# zen-4, Kinesin-like protein in Caenorhabditis elegans

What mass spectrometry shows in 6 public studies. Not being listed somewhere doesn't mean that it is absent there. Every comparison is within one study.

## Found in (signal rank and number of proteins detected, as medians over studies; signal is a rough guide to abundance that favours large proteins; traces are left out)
• whole organism  rank 2700 of 4300 (2 studies, 2400 to 3000)
• young adult  rank 3700 of 5400 (1 study)

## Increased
• insoluble protein aggregates from Caenorhabditis elegans; day 6 vs day 0, wild type: 4.2-fold (n=3)
• whole adult Caenorhabditis elegans worms fed E. coli HT115; adult day 12 vs adult day 2, both control RNAi: 2.5-fold (n=5)

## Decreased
• whole adult C. elegans worms; day 5 vs day 1 of adulthood, wild type: quantified only in WT day 1 (n=4)
• whole adult C. elegans worms; day 15 vs day 1 of adulthood, wild type: quantified only in WT day 1 (n=4)

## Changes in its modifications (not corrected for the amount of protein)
• K582 ubiquitination (diGly remnant on lysine) (G5EC43): whole day-5 adult Caenorhabditis elegans worms; rpn-6 RNAi vs empty-vector RNAi: 2.8-fold lower (n=3)